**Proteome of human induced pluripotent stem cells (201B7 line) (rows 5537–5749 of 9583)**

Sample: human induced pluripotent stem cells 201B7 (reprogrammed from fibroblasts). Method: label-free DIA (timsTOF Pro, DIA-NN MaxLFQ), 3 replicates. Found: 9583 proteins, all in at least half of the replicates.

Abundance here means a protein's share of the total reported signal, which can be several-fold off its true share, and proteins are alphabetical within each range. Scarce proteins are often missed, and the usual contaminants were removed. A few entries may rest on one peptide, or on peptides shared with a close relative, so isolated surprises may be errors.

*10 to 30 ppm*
Long-chain-fatty-acid--CoA ligase 1 (ACSL1) [P33121]
Actin-related protein 5 (ACTR5) [Q9H9F9]
Adenylosuccinate synthetase isozyme 1 (ADSS1) [Q8N142]
Arf-GAP with GTPase, ANK repeat and PH domain-containing protein 1 (AGAP1) [Q9UPQ3]
Anaphase-promoting complex subunit 5 (ANAPC5) [Q9UJX4]
AP-1 complex subunit sigma-3 (AP1S3) [Q96PC3]
ADP-ribosylation factor-related protein 1 (ARFRP1) [Q13795]
Rho GTPase-activating protein 42 (ARHGAP42) [A6NI28]
ADP-ribosylation factor-like protein 6-interacting protein 6 (ARL6IP6) [Q8N6S5]
Sarcoplasmic/endoplasmic reticulum calcium ATPase regulator ARLN (ARLN) [Q8WVX3]
Autophagy-related protein 2 homolog A (ATG2A) [Q2TAZ0]
Beta-1,4-galactosyltransferase 4 (B4GALT4) [O60513]
BAG family molecular chaperone regulator 1 (BAG1) [Q99933]
BRCA1-associated RING domain protein 1 (BARD1) [Q99728]
BBSome complex member BBS1 (BBS1) [Q8NFJ9]
B-cell lymphoma/leukemia 10 (BCL10) [O95999]
Nuclear nucleic acid-binding protein C1D (C1D) [Q13901]
Uncharacterized protein C1orf226 (C1orf226) [A1L170]
Carbonic anhydrase-related protein 11 (CA11) [O75493]
Carbonic anhydrase-related protein (CA8) [P35219]
Calcium channel flower homolog (CACFD1) [Q9UGQ2]
Cell adhesion molecule 4 (CADM4) [Q8NFZ8]
Soluble calcium-activated nucleotidase 1 (CANT1) [Q8WVQ1]
Coiled-coil domain-containing protein 22 (CCDC22) [O60826]
Coiled-coil domain-containing protein 71L (CCDC71L) [Q8N9Z2]
Girdin (CCDC88A) [Q3V6T2]
CCN family member 2 (CCN2) [P29279]
Leukocyte surface antigen CD47 (CD47) [Q08722]
Cyclin-dependent kinase 11A (CDK11A) [Q9UQ88]
Cerebellar degeneration-related protein 2-like (CDR2L) [Q86X02]
Centrosomal protein of 135 kDa (CEP135) [Q66GS9]
Centrosomal protein of 78 kDa (CEP78) [Q5JTW2]
Ceramide synthase 5 (CERS5) [Q8N5B7]
Chromatin assembly factor 1 subunit A (CHAF1A) [Q13111]
Coiled-coil-helix-coiled-coil-helix domain-containing protein 5 (CHCHD5) [Q9BSY4]
Inhibitor of nuclear factor kappa-B kinase subunit alpha (CHUK) [O15111]
Bis(monoacylglycero)phosphate synthase CLN5 (CLN5) [O75503]
Metal transporter CNNM4 (CNNM4) [Q6P4Q7]
CCR4-NOT transcription complex subunit 6-like (CNOT6L) [Q96LI5]
Collagen alpha-1(XII) chain (COL12A1) [Q99715]
Collagen alpha-6(VI) chain (COL6A6) [A6NMZ7]
COMM domain-containing protein 4 (COMMD4) [Q9H0A8]
COMM domain-containing protein 5 (COMMD5) [Q9GZQ3]
NADPH-dependent 3-demethoxyubiquinone 3-hydroxylase, mitochondrial (COQ7) [Q99807]
Cytochrome c oxidase assembly protein COX18, mitochondrial (COX18) [Q8N8Q8]
Probable carboxypeptidase X1 (CPXM1) [Q96SM3]
Beta/gamma crystallin domain-containing protein 1 (CRYBG1) [Q9Y4K1]
CUB and zona pellucida-like domain-containing protein 1 (CUZD1) [Q86UP6]
Disheveled-associated activator of morphogenesis 1 (DAAM1) [Q9Y4D1]
Drebrin-like protein (DBNL) [Q9UJU6]
DDB1- and CUL4-associated factor 15 (DCAF15) [Q66K64]
mRNA-decapping enzyme 1A (DCP1A) [Q9NPI6]
Sphingolipid delta(4)-desaturase DES1 (DEGS1) [O15121]
Protein diaphanous homolog 3 (DIAPH3) [Q9NSV4]
DnaJ homolog subfamily B member 12 (DNAJB12) [Q9NXW2]
Protein downstream neighbor of Son (DONSON) [Q9NYP3]
Dystrobrevin alpha (DTNA) [Q9Y4J8]
Eukaryotic translation initiation factor 2-alpha kinase 1 (EIF2AK1) [Q9BQI3]
RNA polymerase II elongation factor ELL (ELL) [P55199]
Echinoderm microtubule-associated protein-like 1 (EML1) [O00423]
ETS domain-containing transcription factor ERF (ERF) [P50548]
Exostosin-1 (EXT1) [Q16394]
Protein FAM107B (FAM107B) [Q9H098]
Protein FAM222B (FAM222B) [Q8WU58]
Protein FAM83F (FAM83F) [Q8NEG4]
Putative protein FAM86C2P (FAM86C2P) [A6NEL3]
Vascular endothelial growth factor receptor 1 (FLT1) [P17948]
Formin-binding protein 1 (FNBP1) [Q96RU3]
Polypeptide N-acetylgalactosaminyltransferase 11 (GALNT11) [Q8NCW6]
Galactose-1-phosphate uridylyltransferase (GALT) [P07902]
Growth arrest-specific protein 1 (GAS1) [P54826]
Lysophospholipase D GDPD1 (GDPD1) [Q8N9F7]
Glutathione hydrolase 1 proenzyme (GGT1) [P19440]
Guanine nucleotide-binding protein subunit alpha-14 (GNA14) [O95837]
Haloacid dehalogenase-like hydrolase domain-containing protein 3 (HDHD3) [Q9BSH5]
Hippocalcin-like protein 1 (HPCAL1) [P37235]
IQ calmodulin-binding motif-containing protein 1 (IQCB1) [Q15051]
Tyrosine-protein kinase ITK/TSK (ITK) [Q08881]
KH homology domain-containing protein 4 (KHDC4) [Q7Z7F0]
Uncharacterized protein KIAA1671 (KIAA1671) [Q9BY89]
Kinesin-like protein KIF1C (KIF1C) [O43896]
Kin of IRRE-like protein 1 (KIRREL1) [Q96J84]
Laminin subunit beta-3 (LAMB3) [Q13751]
La-related protein 1B (LARP1B) [Q659C4]
Low-density lipoprotein receptor (LDLR) [P01130]
Leukocyte receptor cluster member 1 (LENG1) [Q96BZ8]
Galectin-3 (LGALS3) [P17931]
Latexin (LXN) [Q9BS40]
Melanoma-associated antigen 4 (MAGEA4) [P43358]
Mucosa-associated lymphoid tissue lymphoma translocation protein 1 (MALT1) [Q9UDY8]
Mitogen-activated protein kinase kinase kinase kinase 5 (MAP4K5) [Q9Y4K4]
MAP kinase-activated protein kinase 5 (MAPKAPK5) [Q8IW41]
Mediator of RNA polymerase II transcription subunit 30 (MED30) [Q96HR3]
Protein N-lysine methyltransferase METTL21A (METTL21A) [Q8WXB1]
Uroporphyrinogen-III synthase (Mgu) [P10746]
Migration and invasion enhancer 1 (MIEN1) [Q9BRT3]
MORC family CW-type zinc finger protein 3 (MORC3) [Q14149]
Small ribosomal subunit protein uS10m (MRPS10) [P82664]
Small ribosomal subunit protein bS21m (MRPS21) [P82921]
Myogenesis-regulating glycosidase (MYORG) [Q6NSJ0]
Mitotic-spindle organizing protein 2B (MZT2B) [Q6NZ67]
Neuron navigator 2 (NAV2) [Q8IVL1]
Nuclear receptor coactivator 2 (NCOA2) [Q15596]
Nuclear receptor corepressor 1 (NCOR1) [O75376]
Necdin (NDN) [Q99608]
NK-tumor recognition protein (NKTR) [P30414]
NLR family member X1 (NLRX1) [Q86UT6]
Uridine diphosphate glucose pyrophosphatase NUDT14 (NUDT14) [O95848]
2-oxoglutarate and iron-dependent oxygenase domain-containing protein 3 (OGFOD3) [Q6PK18]
Oxidation resistance protein 1 (OXR1) [Q8N573]
Pannexin-1 (PANX1) [Q96RD7]
Progestin and adipoQ receptor family member 3 (PAQR3) [Q6TCH7]
Protein mono-ADP-ribosyltransferase PARP14 (PARP14) [Q460N5]
[Pyruvate dehydrogenase (acetyl-transferring)] kinase isozyme 2, mitochondrial (PDK2) [Q15119]
Peroxisomal membrane protein PEX13 (PEX13) [Q92968]
PHD and RING finger domain-containing protein 1 (PHRF1) [Q9P1Y6]
Serine/threonine-protein kinase pim-2 (PIM2) [Q9P1W9]
1-phosphatidylinositol 4,5-bisphosphate phosphodiesterase gamma-2 (PLCG2) [P16885]
1-phosphatidylinositol 4,5-bisphosphate phosphodiesterase eta-1 (PLCH1) [Q4KWH8]
Pleckstrin homology domain-containing family J member 1 (PLEKHJ1) [Q9NW61]
Plexin-B2 (PLXNB2) [O15031]
DNA polymerase subunit gamma-2 (POLG2) [Q9UHN1]
DNA polymerase iota (POLI) [Q9UNA4]
Protein phosphatase 1D (PPM1D) [O15297]
Protein phosphatase 1E (PPM1E) [Q8WY54]
Protein phosphatase 1L (PPM1L) [Q5SGD2]
Serine/threonine-protein phosphatase 2A 55 kDa regulatory subunit B delta isoform (PPP2R2D) [Q66LE6]
PR domain zinc finger protein 14 (PRDM14) [Q9GZV8]
PRELI domain-containing protein 1, mitochondrial (PRELID1) [Q9Y255]
5'-AMP-activated protein kinase subunit beta-2 (PRKAB2) [O43741]
Receptor-type tyrosine-protein phosphatase gamma (PTPRG) [P23470]
PWWP domain-containing protein 2A (PWWP2A) [Q96N64]
Ras-related protein Rab-22A (RAB22A) [Q9UL26]
Ras-related protein Ral-B (RALB) [P11234]
Ral GTPase-activating protein subunit alpha-2 (RALGAPA2) [Q2PPJ7]
Rap1 GTPase-GDP dissociation stimulator 1 (RAP1GDS1) [P52306]
Rap guanine nucleotide exchange factor 1 (RAPGEF1) [Q13905]
RNA-binding protein 38 (RBM38) [Q9H0Z9]
Proto-oncogene c-Rel (REL) [Q04864]
Arginine-glutamic acid dipeptide repeats protein (RERE) [Q9P2R6]
All-trans-retinol 13,14-reductase (RETSAT) [Q6NUM9]
E3 ubiquitin-protein ligase RFWD3 (RFWD3) [Q6PCD5]
Regulating synaptic membrane exocytosis protein 4 (RIMS4) [Q9H426]
RNA ligase 1 (RLIG1) [Q8N999]
E3 ubiquitin-protein ligase RNF113A (RNF113A) [O15541]
E3 ubiquitin-protein ligase RNF31 (RNF31) [Q96EP0]
Ribosomal protein uL3-like (RPL3L) [Q92901]
Serine/Arginine-related protein 53 (RSRC1) [Q96IZ7]
Protein S100-A16 (S100A16) [Q96FQ6]
Sarcosine dehydrogenase, mitochondrial (SARDH) [Q9UL12]
Thialysine N-epsilon-acetyltransferase (SAT2) [Q96F10]
Protein SCO2 homolog, mitochondrial (SCO2) [O43819]
Pigment epithelium-derived factor (SERPINF1) [P36955]
Histone-lysine N-methyltransferase SETMAR (SETMAR) [Q53H47]
Seizure 6-like protein 2 (SEZ6L2) [Q6UXD5]
Sideroflexin-5 (SFXN5) [Q8TD22]
Protein shisa-9 (SHISA9) [B4DS77]
Serine/threonine-protein kinase SIK3 (SIK3) [Q9Y2K2]
Proton-coupled zinc antiporter SLC30A9, mitochondrial (SLC30A9) [Q6PML9]
Solute carrier family 35 member B1 (SLC35B1) [P78383]
Solute carrier family 35 member F2 (SLC35F2) [Q8IXU6]
Glucose-6-phosphate exchanger SLC37A4 (SLC37A4) [O43826]
Metal cation symporter ZIP14 (SLC39A14) [Q15043]
Anion exchange protein 2 (SLC4A2) [P04920]
Small acidic protein (SMAP) [O00193]
Guanine nucleotide exchange protein SMCR8 (SMCR8) [Q8TEV9]
Beta-synuclein (SNCB) [Q16143]
Ankyrin repeat domain-containing protein SOWAHB (SOWAHB) [A6NEL2]
Spastin (SPAST) [Q9UBP0]
Sphingosine kinase 2 (SPHK2) [Q9NRA0]
Protein SPT2 homolog (SPTY2D1) [Q68D10]
StAR-related lipid transfer protein 9 (STARD9) [Q9P2P6]
Serine/threonine-protein kinase 32C (STK32C) [Q86UX6]
Stonin-2 (STON2) [Q8WXE9]
E3 ubiquitin-protein ligase synoviolin (SYVN1) [Q86TM6]
Transcription initiation factor TFIID subunit 3 (TAF3) [Q5VWG9]
Protein TASOR 2 (TASOR2) [Q5VWN6]
TBC1 domain family member 22B (TBC1D22B) [Q9NU19]
Transcription elongation factor A protein 2 (TCEA2) [Q15560]
Transcription elongation factor A protein-like 5 (TCEAL5) [Q5H9L2]
Tudor domain-containing protein 3 (TDRD3) [Q9H7E2]
Testis-expressed protein 26 (TEX26) [Q8N6G2]
Transforming growth factor-beta receptor-associated protein 1 (TGFBRAP1) [Q8WUH2]
Mitochondrial import inner membrane translocase subunit Tim10 B (TIMM10B) [Q9Y5J6]
Mitochondrial import inner membrane translocase subunit Tim21 (TIMM21) [Q9BVV7]
Transmembrane 9 superfamily member 1 (TM9SF1) [O15321]
Transmembrane protein 132A (TMEM132A) [Q24JP5]
Transmembrane protein 254 (TMEM254) [Q8TBM7]
Transmembrane protein 65 (TMEM65) [Q6PI78]
Trimethyllysine dioxygenase, mitochondrial (TMLHE) [Q9NVH6]
Transmembrane and ubiquitin-like domain-containing protein 1 (TMUB1) [Q9BVT8]
Trinucleotide repeat-containing gene 6B protein (TNRC6B) [Q9UPQ9]
Torsin-3A (TOR3A) [Q9H497]
Transcriptional-regulating factor 1 (TRERF1) [Q96PN7]
Hamartin (TSC1) [Q92574]
tRNA-splicing endonuclease subunit Sen15 (TSEN15) [Q8WW01]
Tetratricopeptide repeat protein 21B (TTC21B) [Q7Z4L5]
Thioredoxin domain-containing protein 16 (TXNDC16) [Q9P2K2]
S-adenosyl-L-methionine-dependent tRNA 4-demethylwyosine synthase TYW1 (TYW1) [Q9NV66]
Ubiquitin-protein ligase E3B (UBE3B) [Q7Z3V4]
Ubiquitin carboxyl-terminal hydrolase 36 (USP36) [Q9P275]
Neurosecretory protein VGF (VGF) [O15240]
Vacuolar protein sorting-associated protein 41 homolog (VPS41) [P49754]
Integrator complex assembly factor WDR73 (WDR73) [Q6P4I2]
WD repeat-containing protein WRAP73 (WRAP73) [Q9P2S5]
Protein WWC3 (WWC3) [Q9ULE0]
Protein YIPF2 (YIPF2) [Q9BWQ6]
Zinc finger and BTB domain-containing protein 10 (ZBTB10) [Q96DT7]
Zinc finger and BTB domain-containing protein 21 (ZBTB21) [Q9ULJ3]
rRNA N(6)-adenosine-methyltransferase ZCCHC4 (ZCCHC4) [Q9H5U6]
Zinc finger protein 195 (ZNF195) [O14628]
Zinc finger protein 574 (ZNF574) [Q6ZN55]
Zinc finger protein 738 (ZNF738) [Q8NE65]